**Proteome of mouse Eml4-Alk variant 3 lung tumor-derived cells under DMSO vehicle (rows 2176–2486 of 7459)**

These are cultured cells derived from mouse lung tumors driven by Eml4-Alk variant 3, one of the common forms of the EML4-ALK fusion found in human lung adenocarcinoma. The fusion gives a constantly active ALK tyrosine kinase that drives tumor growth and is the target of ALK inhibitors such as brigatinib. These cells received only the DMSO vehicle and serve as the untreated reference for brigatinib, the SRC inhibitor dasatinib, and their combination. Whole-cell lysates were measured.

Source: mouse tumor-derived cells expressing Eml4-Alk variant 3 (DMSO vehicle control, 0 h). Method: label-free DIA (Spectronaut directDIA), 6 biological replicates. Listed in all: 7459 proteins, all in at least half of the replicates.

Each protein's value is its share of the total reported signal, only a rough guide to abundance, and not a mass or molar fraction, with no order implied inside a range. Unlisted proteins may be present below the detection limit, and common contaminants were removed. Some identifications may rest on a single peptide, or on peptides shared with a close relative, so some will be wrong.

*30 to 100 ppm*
Abcc1; Abi2; Abr; Acadsb; Adh7; Adprs; Aff4; Afg3l1; Ak6; Akr1c13; Akr1c20; Aldh16a1; Aldh7a1; Anapc1; Ankh; Anpep.
Apaf1; Apmap; Arap3; Arl1; Arl6ip1; Ash2l; Atl3; Atp6v1h; Atxn7l3b; Aup1; B2m; Babam2; Bag3; Bles03; Brix1; Cand2.
Cavin2; Cbfb; Ccdc93; Ccnd1; Ccs; Cd2bp2; Cd63; Cdk11b; Cdk5; Cdk6; Cebpz; Chp1; Chrac1; Ciao1; Ciao2b; Cisd2.
Cks1b; Clpx; Cnot2; Cnpy2; Coa7; Commd3; Cox7a2l; Cpt2; Crnkl1; Cuta; Cyp51a1; Dcakd; Dcun1d5; Ddb2; Ddi2; Ddx20.
Ddx41; Ddx47; Ddx51; Dgat2; Dgcr6; Dhx30; Dhx36; Dis3l; Dnaja3; Dpy19l1; Dpysl3; Dtymk; Dynll2; Eif2b3; Elp2; Emc4.
Eppk1; Eps15l1; Esf1; Exosc2; Faf1; Faf2; Fam50a; Farp1; Fbxo22; Fosl1; FRRS1; Fut11; Fxn; Fxr2; Gabarapl2; Gatad2b.
Gcat; Gem; Gemin4; Get4; Gga1; Git2; Gja1; Gltp; Gns; Gphn; Gstm5; Hagh; Hdhd2; Hexim1; Hmgb3; Hnrnpdl.
Ifitm2; Ifngr1; Igsf8; Ilkap; Impa2; Ints3; Ipo11; Irf3; Itga5; Jmjd6; Jpt2; Keap1; Kif15; Lamtor1; Lnpep; Lnpk.
Lrrc8c; Lrrfip1; Map2; Map2k4; Mbd3; Mbnl1; Mcmbp; Mef2d; Met; Mia3; Mkln1; Mrpl1; Mrpl10; Mrpl17; Mrpl20; Mrpl38.
Mrpl42; Mrpl47; Mrpl49; Mrpl58; Mrps15; Mrps23; Mrps35; Mrps7; Mrps9; mt-Nd3; Mtmr2; Mvb12a; Myadm; Myo5c; Naa20; Nadk2.
Ncapg; Ncbp2; Ndc1; Ndufb7; Ndufb9; Ndufs8; Necap2; Nenf; Nfu1; Nifk; Nisch; Nle1; Nme4; Nmt2; Nol6; Nosip.
Nrbp1; Nudt16; Nudt4; Nup133; Nup37; Nup85; Opa1; Otud6b; Palld; Pals2; Parvb; Patl1; Pde12; Pdhx; Pfdn4; Phf6.
Phip; Phka1; Phpt1; Pigk; Pik3ap1; Pja1; Pkn2; Plekha2; Plod1; Pmm2; Pno1; Pole4; Polr1h; Polr2c; Polr2f; Polr2l.
Polr3f; Pom121; Ppfia1; Ppie; Ppil3; Ppip5k2; Ppm1g; Ppp1r2; Ppp3ca; Prim2; Prkaca; Prkar2a; Prkar2b; Prpf31; Prpf38b; Prrc2a.
Psme2; Ptcd1; Ptk2; Ptpn1; Ptpn23; Pygm; Uncharacterized protein C11orf98 homolog (Q9D937); Rab3d; Rad51; Rae1; Rai14; Rala; Rbm10; Rbm19; Rbm47; Rbp2.
Rcn2; Rer1; Rexo2; Rexo4; Rnf114; Romo1; Rpf2; Rpp25l; Rps6kb2; Rragd; Rsf1; Rwdd4; S100a16; Scaf8; Sdc4; Sec63.
Sema3c; Sema4b; Slc25a11; Slc30a6; Slc35b2; Slc7a1; Slco4a1; Slx9; Snap29; Snx6; Sorcs2; Sptlc2; Srp68; Srprb; Ssbp1; Stam2.
Stambp; Stat3; Strn; Strn4; Supt6h; Taf15; Tapbp; Tarbp1; Tbce; Tcof1; Thbs1; Timm17a; Tiprl; Tk1; Tle3; Tmco1.
Tmed7; Tmem161a; Trim33; Tsen34; Tst; Txlna; Ube2a; Ube2g1; Ube3a; Ube4b; Ubfd1; Ubl5; Usp15; Usp19; Usp4; Vrk1.
Vwa5a; Wasl; Wbp11; Wdr18; Wnk1; Xab2; Zfp36l1.